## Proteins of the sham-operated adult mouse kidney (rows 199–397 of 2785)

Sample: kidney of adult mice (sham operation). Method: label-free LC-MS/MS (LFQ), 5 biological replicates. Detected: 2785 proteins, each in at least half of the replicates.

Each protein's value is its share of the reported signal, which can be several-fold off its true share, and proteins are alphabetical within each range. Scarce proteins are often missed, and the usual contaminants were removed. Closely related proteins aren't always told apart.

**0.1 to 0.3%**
gene	protein_id
Acad11	Q80XL6
Asl	Q91YI0
Cox5b	P19536
Cryzl2	Q3UNZ8
Etfdh	Q921G7
Msn	P26041
Ndufv1	Q91YT0
Pebp1	P70296
Sardh	Q99LB7
Vwa8	Q8CC88
Xylb	Q3TNA1

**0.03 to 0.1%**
symbol	protein_id
Aass	Q99K67
Abat	P61922
Abcd3	P55096
Abcg2	Q7TMS5
Acaa1a	Q921H8
Acaa2	Q8BWT1
Acad9	Q8JZN5
Ace	P09470
Acss1	Q99NB1
Actc1/Acta1	P68033
Adh5	P28474
Agps	Q8C0I1
Ak2	Q9WTP6
Ak3	Q9WTP7
Akr1b1	P45376
Akr1c14	Q91WT7
Aldh8a1	Q8BH00
Alpl	P09242
Anxa2	P07356
Anxa5	P48036
Ap1b1	O35643
Arhgdia	Q99PT1
Atp11a	P98197
Atp12a	Q9Z1W8
Atp2a2	O55143
Atp5f1d	Q9D3D9
Atp6v1e1	P50518
Calb1	P12658
Calm3/Calm2/Calm1	P0DP28
Canx	P35564
Cct2	P80314
Cdh16	O88338
Ces1d	Q8VCT4
Cfl1	P18760
Chd2	E9PZM4
Cisd1	Q91WS0
Clic1	Q9Z1Q5
Cmbl	Q8R1G2
Coasy	Q9DBL7
Col4a1	P02463
Col6a3	E9PWQ3
Cox5a	P12787
Cox6a1	P43024
Cox6b1	P56391
Cox7a2	P48771
Cpt1a	P97742
Cpt2	P52825
Csad	Q9DBE0
Cyb5b	Q9CQX2
Cyb5r3	Q9DCN2
Cyc1	Q9D0M3
Cyp2e1	Q05421
Cyp2j5	O54749
Cyp4a12a	Q91WL5
Dao	P18894
Dbt	P53395
Ddah1	Q9CWS0
Decr1	Q9CQ62
Dlat	Q8BMF4
Dpep1	P31428
Dync1h1	Q9JHU4
Ech1	O35459
Eci1	P42125
Eef1g	Q9D8N0
Eif4a1	P60843
Eif5a	P63242
Esd	Q9R0P3
Ethe1	Q9DCM0
Fga	E9PV24
Fgb	Q8K0E8
Fgg	Q8VCM7
Flnb	Q80X90
Fmo1	P50285
Ganab	Q8BHN3
Gatd3	Q9D172
Gdi2	Q61598
Glul	P15105
Gnb2	P62880
Gss	P51855
Gstm2	P15626
Gstp1/Gstp2	P19157
Gstz1	Q9WVL0
H1-0	P10922
Haao	Q78JT3
Hadhb	Q99JY0
Hagh	Q99KB8
Hao2	Q9NYQ2
Hgd	O09173
Hibadh	Q99L13
Hk1	P17710
Hmgb1	P63158
Hnrnpa3	Q8BG05
Hnrnpk	P61979
Hoga1	Q9DCU9
Hpx	Q91X72
Idh3b	Q91VA7
Inmt	P40936
Lmna	P48678
Mccc1	Q99MR8
Mccc2	Q3ULD5
Mep1a	P28825
Mep1b	Q61847
Mpc2	Q9D023
Mpst	Q99J99
Msra	Q9D6Y7
Mtarc2	Q922Q1
Mthfd1	Q922D8
Mug1	P28665
Myo6	Q64331
Ndufa10	Q99LC3
Ndufa12	Q7TMF3
Ndufa6	Q9CQZ5
Ndufa9	Q9DC69
Ndufs2	Q91WD5
Ndufs3	Q9DCT2
Nipsnap1	O55125
Pah	P16331
Park7	Q99LX0
Pbld1	Q9DCG6
Pcca	Q91ZA3
Pccb	Q99MN9
Pdgfrb	P05622
Pdhb	Q9D051
Pdia4	P08003
Pfn1	P62962
Phb1	P67778
Phb2	O35129
Por	P37040
Ppa2	Q91VM9
Prdx2	Q61171
Prdx3	P20108
Prdx6	O08709
Pter	Q60866
Pzp	Q61838
Qdpr	Q8BVI4
Rab11b/Rab11a	P46638
Rab1a	Q5SW88
Rack1	P68040
Rdx	P26043
Rhoa	Q9QUI0
Rpl10/Rpl10l	Q6ZWV3
Rpl13a	P19253
Rpl15	Q9CZM2
Rpl18	P35980
Rpl26	P61255
Rpl3	P27659
Rpl4	Q9D8E6
Rpl6	P47911
Rpl7	P14148
Rpl7a	P12970
Rplp0	P14869
Rpn1	Q91YQ5
Rps10	P63325
Rps11	P62281
Rps18	P62270
Rps19	Q9CZX8
Rps2	P25444
Rps3	P62908
Rps3a	P97351
Rps4x	P62702
Rps6	P62754
Rpsa	P14206
Sfxn1	Q99JR1
Slc25a10	Q9QZD8
Slc25a11	Q9CR62
Slc25a12	Q8BH59
Slc25a13	Q9QXX4
Slc3a1	Q91WV7
Slc4a4	O88343
Slc5a2	Q923I7
Sod1	P08228
Spr	Q64105
Sult1d1	Q3UZZ6
Suox	Q8R086
Susd2	Q9DBX3
Taldo1	Q93092
Tgm2	P21981
Tinag	Q9WUR0
Tpmt	O55060
Trap1	Q9CQN1
Tst	P52196
Uba1	Q02053
Ugp2	Q91ZJ5
Uqcrb	Q9D855
Uqcrq	Q9CQ69
Vdac2	Q60930
Vim	P20152
Wdr1	O88342